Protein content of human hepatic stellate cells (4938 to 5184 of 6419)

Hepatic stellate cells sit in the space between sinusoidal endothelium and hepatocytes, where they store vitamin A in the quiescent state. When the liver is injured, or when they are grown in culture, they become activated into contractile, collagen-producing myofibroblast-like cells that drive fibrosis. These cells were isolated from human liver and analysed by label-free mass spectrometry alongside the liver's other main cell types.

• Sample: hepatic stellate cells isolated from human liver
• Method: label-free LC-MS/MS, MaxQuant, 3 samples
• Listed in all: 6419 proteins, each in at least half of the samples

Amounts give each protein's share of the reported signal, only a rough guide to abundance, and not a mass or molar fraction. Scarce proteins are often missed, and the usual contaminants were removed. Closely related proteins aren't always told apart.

| Rank | Gene | Protein name | Amount (ppm) |
| --- | --- | --- | --- |
| 4938 | NCAPG | Condensin complex subunit 3 | 3.8 |
| 4939 | ABCC5 | ATP-binding cassette sub-family C member 5 | 3.8 |
| 4940 | LOXL3 | Lysyl oxidase homolog 3 | 3.8 |
| 4941 | PTPRK | Receptor-type tyrosine-protein phosphatase kappa | 3.8 |
| 4942 | LOXL1 | Lysyl oxidase homolog 1 | 3.8 |
| 4943 | APOM | Apolipoprotein M | 3.8 |
| 4944 | YIPF2 | Protein YIPF2 | 3.8 |
| 4945 | RGS10 | Regulator of G-protein signaling 10 | 3.8 |
| 4946 | PARP12 | Protein mono-ADP-ribosyltransferase PARP12 | 3.8 |
| 4947 | ADISSP | Adipose-secreted signaling protein | 3.8 |
| 4948 | STK17A | Serine/threonine-protein kinase 17A | 3.8 |
| 4949 | RHOB | Rho-related GTP-binding protein RhoB | 3.8 |
| 4950 | PPIL4 | Peptidyl-prolyl cis-trans isomerase-like 4 | 3.8 |
| 4951 | WTAP | Pre-mRNA-splicing regulator WTAP | 3.8 |
| 4952 | RPP25 | Ribonuclease P protein subunit p25 | 3.8 |
| 4953 | BCL10 | B-cell lymphoma/leukemia 10 | 3.8 |
| 4954 | PIEZO2 | Piezo-type mechanosensitive ion channel component 2 | 3.8 |
| 4955 | RPUSD4 | Pseudouridylate synthase RPUSD4, mitochondrial | 3.8 |
| 4956 | SAP30BP | SAP30-binding protein | 3.8 |
| 4957 | MED16 | Mediator of RNA polymerase II transcription subunit 16 | 3.8 |
| 4958 | NSUN4 | 5-cytosine rRNA methyltransferase NSUN4 | 3.8 |
| 4959 | WDR59 | GATOR2 complex protein WDR59 | 3.7 |
| 4960 | SDSL | Serine dehydratase-like | 3.7 |
| 4961 | MCM4 | DNA replication licensing factor MCM4 | 3.7 |
| 4962 | MPV17L2 | Mpv17-like protein 2 | 3.7 |
| 4963 | NAPRT | Nicotinate phosphoribosyltransferase | 3.7 |
| 4964 | BORCS5 | BLOC-1-related complex subunit 5 | 3.7 |
| 4965 | PAFAH2 | Platelet-activating factor acetylhydrolase 2, cytoplasmic | 3.7 |
| 4966 | SMAD4 | Mothers against decapentaplegic homolog 4 | 3.7 |
| 4967 | SHTN1 | Shootin-1 | 3.7 |
| 4968 | PIR | Pirin | 3.7 |
| 4969 | PLEKHA5 | Pleckstrin homology domain-containing family A member 5 | 3.7 |
| 4970 | LGALS7 | Galectin-7 | 3.7 |
| 4971 | SH2D5 | SH2 domain-containing protein 5 | 3.7 |
| 4972 | HSPA4L | Heat shock 70 kDa protein 4L | 3.7 |
| 4973 | CLP1 | Polyribonucleotide 5'-hydroxyl-kinase Clp1 | 3.7 |
| 4974 | CHAMP1 | Chromosome alignment-maintaining phosphoprotein 1 | 3.7 |
| 4975 | CHMP4A | Charged multivesicular body protein 4a | 3.7 |
| 4976 | IGBP1 | Immunoglobulin-binding protein 1 | 3.7 |
| 4977 | SNUPN | Snurportin-1 | 3.7 |
| 4978 | ADI1 | Acireductone dioxygenase | 3.7 |
| 4979 | GSTM4 | Glutathione S-transferase Mu 4 | 3.7 |
| 4980 | STK4 | Serine/threonine-protein kinase 4 | 3.7 |
| 4981 | CPEB4 | Cytoplasmic polyadenylation element-binding protein 4 | 3.7 |
| 4982 | CASP6 | Caspase-6 | 3.7 |
| 4983 | UBE3B | Ubiquitin-protein ligase E3B | 3.7 |
| 4984 | IGFBP3 | Insulin-like growth factor-binding protein 3 | 3.7 |
| 4985 | MEGF8 | Multiple epidermal growth factor-like domains protein 8 | 3.7 |
| 4986 | DHX57 | Putative ATP-dependent RNA helicase DHX57 | 3.7 |
| 4987 | TASOR | Protein TASOR | 3.6 |
| 4988 | RB1 | Retinoblastoma-associated protein | 3.6 |
| 4989 | PRKACG | cAMP-dependent protein kinase catalytic subunit gamma | 3.6 |
| 4990 | CKB | Creatine kinase B-type | 3.6 |
| 4991 | MBP | Myelin basic protein | 3.6 |
| 4992 | TBC1D10A | TBC1 domain family member 10A | 3.6 |
| 4993 | PPIE | Peptidyl-prolyl cis-trans isomerase E | 3.6 |
| 4994 | ULK1 | Serine/threonine-protein kinase ULK1 | 3.6 |
| 4995 | USP19 | Ubiquitin carboxyl-terminal hydrolase 19 | 3.6 |
| 4996 | LAD1 | Ladinin-1 | 3.6 |
| 4997 | LAGE3 | EKC/KEOPS complex subunit LAGE3 | 3.6 |
| 4998 | C2CD5 | C2 domain-containing protein 5 | 3.6 |
| 4999 | ASPM | Abnormal spindle-like microcephaly-associated protein | 3.6 |
| 5000 | SLC6A9 | Sodium- and chloride-dependent glycine transporter 1 | 3.6 |
| 5001 | TRAPPC10 | Trafficking protein particle complex subunit 10 | 3.6 |
| 5002 | ZDHHC17 | Palmitoyltransferase ZDHHC17 | 3.6 |
| 5003 | KMT2D | Histone-lysine N-methyltransferase 2D | 3.6 |
| 5004 | ZDHHC24 | Probable palmitoyltransferase ZDHHC24 | 3.6 |
| 5005 | DRAM1 | DNA damage-regulated autophagy modulator protein 1 | 3.6 |
| 5006 | UBAP2 | Ubiquitin-associated protein 2 | 3.6 |
| 5007 | NEK6 | Serine/threonine-protein kinase Nek6 | 3.6 |
| 5008 | GLI2 | Zinc finger protein GLI2 | 3.6 |
| 5009 | TRIM11 | E3 ubiquitin-protein ligase TRIM11 | 3.6 |
| 5010 | TSPAN9 | Tetraspanin-9 | 3.6 |
| 5011 | PSMG1 | Proteasome assembly chaperone 1 | 3.6 |
| 5012 | EVA1B | Protein eva-1 homolog B | 3.6 |
| 5013 | FOSL2 | Fos-related antigen 2 | 3.6 |
| 5014 | CXorf38 | Uncharacterized protein CXorf38 | 3.6 |
| 5015 | PRXL2B | Prostamide/prostaglandin F synthase | 3.6 |
| 5016 | PGGT1B | Geranylgeranyl transferase type-1 subunit beta | 3.6 |
| 5017 | PNKD | Probable thioesterase PNKD | 3.6 |
| 5018 | RUFY2 | RUN and FYVE domain-containing protein 2 | 3.6 |
| 5019 | STAT5A | Signal transducer and activator of transcription 5A | 3.6 |
| 5020 | NCBP2 | Nuclear cap-binding protein subunit 2 | 3.5 |
| 5021 | IGF2BP3 | Insulin-like growth factor 2 mRNA-binding protein 3 | 3.5 |
| 5022 | DCAF1 | DDB1- and CUL4-associated factor 1 | 3.5 |
| 5023 | UNC119B | Protein unc-119 homolog B | 3.5 |
| 5024 | ATP9B | Probable phospholipid-transporting ATPase IIB | 3.5 |
| 5025 | RGP1 | RAB6A-GEF complex partner protein 2 | 3.5 |
| 5026 | RNF11 | RING finger protein 11 | 3.5 |
| 5027 | POMGNT1 | Protein O-linked-mannose beta-1,2-N-acetylglucosaminyltransferase 1 | 3.5 |
| 5028 | CADPS2 | Calcium-dependent secretion activator 2 | 3.5 |
| 5029 | LMBR1 | Limb region 1 protein homolog | 3.5 |
| 5030 | VCAM1 | Vascular cell adhesion protein 1 | 3.5 |
| 5031 | HAX1 | HCLS1-associated protein X-1 | 3.5 |
| 5032 | UNC5B | Netrin receptor UNC5B | 3.5 |
| 5033 | XYLT2 | Xylosyltransferase 2 | 3.5 |
| 5034 | AACS | Acetoacetyl-CoA synthetase | 3.5 |
| 5035 | ROBO1 | Roundabout homolog 1 | 3.5 |
| 5036 | LRCH1 | Leucine-rich repeat and calponin homology domain-containing protein 1 | 3.5 |
| 5037 | TRIM33 | E3 ubiquitin-protein ligase TRIM33 | 3.5 |
| 5038 | BAZ1A | Bromodomain adjacent to zinc finger domain protein 1A | 3.5 |
| 5039 | INTS10 | Integrator complex subunit 10 | 3.5 |
| 5040 | NTMT1 | N-terminal Xaa-Pro-Lys N-methyltransferase 1 | 3.5 |
| 5041 | ANGPTL2 | Angiopoietin-related protein 2 | 3.5 |
| 5042 | LMBRD1 | Lysosomal cobalamin transport escort protein LMBD1 | 3.5 |
| 5043 | NCBP2AS2 | Protein NCBP2AS2 | 3.5 |
| 5044 | TRAPPC13 | Trafficking protein particle complex subunit 13 | 3.5 |
| 5045 | CUEDC1 | CUE domain-containing protein 1 | 3.5 |
| 5046 | DOK1 | Docking protein 1 | 3.5 |
| 5047 | TRAPPC2/TRAPPC2B | Trafficking protein particle complex subunit 2 | 3.5 |
| 5048 | KIFC3 | Kinesin-like protein KIFC3 | 3.5 |
| 5049 | GMDS | GDP-mannose 4,6 dehydratase | 3.5 |
| 5050 | KTI12 | Protein KTI12 homolog | 3.5 |
| 5051 | INTS2 | Integrator complex subunit 2 | 3.4 |
| 5052 | ELL | RNA polymerase II elongation factor ELL | 3.4 |
| 5053 | SLC25A15 | Mitochondrial ornithine transporter 1 | 3.4 |
| 5054 | PIGB | GPI alpha-1,2-mannosyltransferase 3 | 3.4 |
| 5055 | DYRK1A | Dual specificity tyrosine-phosphorylation-regulated kinase 1A | 3.4 |
| 5056 | HIF1AN | Hypoxia-inducible factor 1-alpha inhibitor | 3.4 |
| 5057 | CDK2 | Cyclin-dependent kinase 2 | 3.4 |
| 5058 | MBTPS1 | Membrane-bound transcription factor site-1 protease | 3.4 |
| 5059 | TERF2 | Telomeric repeat-binding factor 2 | 3.4 |
| 5060 | METTL26 | Methyltransferase-like 26 | 3.4 |
| 5061 | CHD1 | Chromodomain-helicase-DNA-binding protein 1 | 3.4 |
| 5062 | BCAS2 | Pre-mRNA-splicing factor SPF27 | 3.4 |
| 5063 | ATP6V0D2 | V-type proton ATPase subunit d 2 | 3.4 |
| 5064 | UBE2Q1 | Ubiquitin-conjugating enzyme E2 Q1 | 3.4 |
| 5065 | INSR | Insulin receptor | 3.4 |
| 5066 | SIRT3 | NAD-dependent protein deacetylase sirtuin-3, mitochondrial | 3.4 |
| 5067 | RCOR1 | REST corepressor 1 | 3.4 |
| 5068 | IFT27 | Intraflagellar transport protein 27 homolog | 3.4 |
| 5069 | SCAF4 | SR-related and CTD-associated factor 4 | 3.4 |
| 5070 | BECN1 | Beclin-1 | 3.4 |
| 5071 | TTC17 | Tetratricopeptide repeat protein 17 | 3.4 |
| 5072 | KSR1 | Kinase suppressor of Ras 1 | 3.4 |
| 5073 | ARHGEF11 | Rho guanine nucleotide exchange factor 11 | 3.4 |
| 5074 | VPS13D | Intermembrane lipid transfer protein VPS13D | 3.4 |
| 5075 | CCNT1 | Cyclin-T1 | 3.4 |
| 5076 | RUNX1 | Runt-related transcription factor 1 | 3.4 |
| 5077 | DCK | Deoxycytidine kinase | 3.4 |
| 5078 | THADA | tRNA (32-2'-O)-methyltransferase regulator THADA | 3.4 |
| 5079 | SLC25A26 | Mitochondrial S-adenosylmethionine carrier protein | 3.4 |
| 5080 | CDC37L1 | Hsp90 co-chaperone Cdc37-like 1 | 3.4 |
| 5081 | URGCP | Up-regulator of cell proliferation | 3.4 |
| 5082 | TRIM2 | Tripartite motif-containing protein 2 | 3.4 |
| 5083 | RAPGEF6 | Rap guanine nucleotide exchange factor 6 | 3.4 |
| 5084 | DLC1 | Rho GTPase-activating protein 7 | 3.4 |
| 5085 | INTS11 | Integrator complex subunit 11 | 3.4 |
| 5086 | EP300 | Histone acetyltransferase p300 | 3.4 |
| 5087 | NOB1 | RNA-binding protein NOB1 | 3.4 |
| 5088 | NOCT | Nocturnin | 3.4 |
| 5089 | TTC7B | Tetratricopeptide repeat protein 7B | 3.4 |
| 5090 | TERF2IP | Telomeric repeat-binding factor 2-interacting protein 1 | 3.3 |
| 5091 | RAB24 | Ras-related protein Rab-24 | 3.3 |
| 5092 | MARCHF6 | E3 ubiquitin-protein ligase MARCHF6 | 3.3 |
| 5093 | WDR47 | WD repeat-containing protein 47 | 3.3 |
| 5094 | ENOPH1 | Enolase-phosphatase E1 | 3.3 |
| 5095 | PTER | N-acetyltaurine hydrolase | 3.3 |
| 5096 | TRIM5 | Tripartite motif-containing protein 5 | 3.3 |
| 5097 | CHMP1A | Charged multivesicular body protein 1a | 3.3 |
| 5098 | CHM | Rab proteins geranylgeranyltransferase component A 1 | 3.3 |
| 5099 | ZNF428 | Zinc finger protein 428 | 3.3 |
| 5100 | WDR4 | tRNA (guanine-N(7)-)-methyltransferase non-catalytic subunit WDR4 | 3.3 |
| 5101 | NSMCE3 | Non-structural maintenance of chromosomes element 3 homolog | 3.3 |
| 5102 | ZAP70 | Tyrosine-protein kinase ZAP-70 | 3.3 |
| 5103 | YRDC | Threonylcarbamoyl-AMP synthase | 3.3 |
| 5104 | MFAP5 | Microfibrillar-associated protein 5 | 3.3 |
| 5105 | ABCD4 | Lysosomal cobalamin transporter ABCD4 | 3.3 |
| 5106 | PLEKHA1 | Pleckstrin homology domain-containing family A member 1 | 3.3 |
| 5107 | WDR41 | WD repeat-containing protein 41 | 3.3 |
| 5108 | MED24 | Mediator of RNA polymerase II transcription subunit 24 | 3.3 |
| 5109 | COX19 | Cytochrome c oxidase assembly protein COX19 | 3.3 |
| 5110 | WDR45B | WD repeat domain phosphoinositide-interacting protein 3 | 3.3 |
| 5111 | GTF3C3 | General transcription factor 3C polypeptide 3 | 3.3 |
| 5112 | CDC34 | Ubiquitin-conjugating enzyme E2 R1 | 3.3 |
| 5113 | CPT1C | Palmitoyl thioesterase CPT1C | 3.3 |
| 5114 | DBR1 | Lariat debranching enzyme | 3.3 |
| 5115 | FHIP1B | FHF complex subunit HOOK-interacting protein 1B | 3.3 |
| 5116 | ANKRD46 | Ankyrin repeat domain-containing protein 46 | 3.3 |
| 5117 | SPHK1 | Sphingosine kinase 1 | 3.3 |
| 5118 | SYNJ1 | Synaptojanin-1 | 3.3 |
| 5119 | TNFRSF11B | Tumor necrosis factor receptor superfamily member 11B | 3.3 |
| 5120 | CDK14/CDK15 | Cyclin-dependent kinase 14 | 3.3 |
| 5121 | H3BQ15 | N-acetylglucosamine-6-phosphate deacetylase | 3.3 |
| 5122 | GLCE | D-glucuronyl C5-epimerase | 3.3 |
| 5123 | SEC14L2 | SEC14-like protein 2 | 3.3 |
| 5124 | RTL8C/RTL8B/RTL8A | Retrotransposon Gag-like protein 8C | 3.3 |
| 5125 | GPT2 | Alanine aminotransferase 2 | 3.3 |
| 5126 | PLEKHG2 | Pleckstrin homology domain-containing family G member 2 | 3.2 |
| 5127 | PPIP5K2 | Inositol hexakisphosphate and diphosphoinositol-pentakisphosphate kinase 2 | 3.2 |
| 5128 | GTF2E2 | Transcription initiation factor IIE subunit beta | 3.2 |
| 5129 | SLC25A30 | Kidney mitochondrial carrier protein 1 | 3.2 |
| 5130 | NAA20 | N-alpha-acetyltransferase 20 | 3.2 |
| 5131 | CLEC3B | Tetranectin | 3.2 |
| 5132 | DUSP3 | Dual specificity protein phosphatase 3 | 3.2 |
| 5133 | CCDC91 | Coiled-coil domain-containing protein 91 | 3.2 |
| 5134 | RAMAC | RNA guanine-N7 methyltransferase activating subunit | 3.2 |
| 5135 | NVL | Nuclear valosin-containing protein-like | 3.2 |
| 5136 | MORC2 | ATPase MORC2 | 3.2 |
| 5137 | PEMT | Phosphatidylethanolamine N-methyltransferase | 3.2 |
| 5138 | RGL2 | Ral guanine nucleotide dissociation stimulator-like 2 | 3.2 |
| 5139 | FABP3 | Fatty acid-binding protein, heart | 3.2 |
| 5140 | WDR20 | WD repeat-containing protein 20 | 3.2 |
| 5141 | IMPACT | Protein IMPACT | 3.2 |
| 5142 | PPHLN1 | Periphilin-1 | 3.2 |
| 5143 | MTMR10 | Myotubularin-related protein 10 | 3.2 |
| 5144 | NRBP2 | Nuclear receptor-binding protein 2 | 3.2 |
| 5145 | UVRAG | UV radiation resistance-associated gene protein | 3.2 |
| 5146 | TM6SF1 | Transmembrane 6 superfamily member 1 | 3.2 |
| 5147 | COMMD3 | COMM domain-containing protein 3 | 3.2 |
| 5148 | FYN | Tyrosine-protein kinase Fyn | 3.2 |
| 5149 | NDUFAF1 | Complex I intermediate-associated protein 30, mitochondrial | 3.2 |
| 5150 | FARP2 | FERM, ARHGEF and pleckstrin domain-containing protein 2 | 3.2 |
| 5151 | CFDP1 | Craniofacial development protein 1 | 3.2 |
| 5152 | SLC7A2 | Cationic amino acid transporter 2 | 3.2 |
| 5153 | KCTD5 | BTB/POZ domain-containing protein KCTD5 | 3.2 |
| 5154 | TIMM10B | Mitochondrial import inner membrane translocase subunit Tim10 B | 3.2 |
| 5155 | COQ8A | Atypical kinase COQ8A, mitochondrial | 3.2 |
| 5156 | SRR | Serine racemase | 3.2 |
| 5157 | RWDD4 | RWD domain-containing protein 4 | 3.2 |
| 5158 | SLC25A17 | Peroxisomal membrane protein PMP34 | 3.2 |
| 5159 | SAMD4B | Protein Smaug homolog 2 | 3.2 |
| 5160 | MARS2 | Methionine--tRNA ligase, mitochondrial | 3.2 |
| 5161 | SHROOM3 | Protein Shroom3 | 3.2 |
| 5162 | TMEM230 | Transmembrane protein 230 | 3.2 |
| 5163 | SMARCD3 | SWI/SNF-related matrix-associated actin-dependent regulator of chromatin subfamily D member 3 | 3.2 |
| 5164 | CNST | Consortin | 3.2 |
| 5165 | CRLF3 | Cytokine receptor-like factor 3 | 3.2 |
| 5166 | EMSY | BRCA2-interacting transcriptional repressor EMSY | 3.2 |
| 5167 | ZFTRAF1 | Zinc finger TRAF-type-containing protein 1 | 3.2 |
| 5168 | ARHGAP23 | Rho GTPase-activating protein 23 | 3.1 |
| 5169 | AKAP17A | A-kinase anchor protein 17A | 3.1 |
| 5170 | POMP | Proteasome maturation protein | 3.1 |
| 5171 | DIP2A | Disco-interacting protein 2 homolog A | 3.1 |
| 5172 | ARSD | Arylsulfatase D | 3.1 |
| 5173 | NMNAT1 | Nicotinamide/nicotinic acid mononucleotide adenylyltransferase 1 | 3.1 |
| 5174 | KCNAB2 | Voltage-gated potassium channel subunit beta-2 | 3.1 |
| 5175 | ADGRD1 | Adhesion G-protein coupled receptor D1 | 3.1 |
| 5176 | NTAN1 | Protein N-terminal asparagine amidohydrolase | 3.1 |
| 5177 | KLHL11 | Kelch-like protein 11 | 3.1 |
| 5178 | MSTO1 | Protein misato homolog 1 | 3.1 |
| 5179 | RBM15B | Putative RNA-binding protein 15B | 3.1 |
| 5180 | BTBD1 | BTB/POZ domain-containing protein 1 | 3.1 |
| 5181 | BMPR2 | Bone morphogenetic protein receptor type-2 | 3.1 |
| 5182 | THTPA | Thiamine-triphosphatase | 3.1 |
| 5183 | SNAP47 | Synaptosomal-associated protein 47 | 3.1 |
| 5184 | PHIP | PH-interacting protein | 3.1 |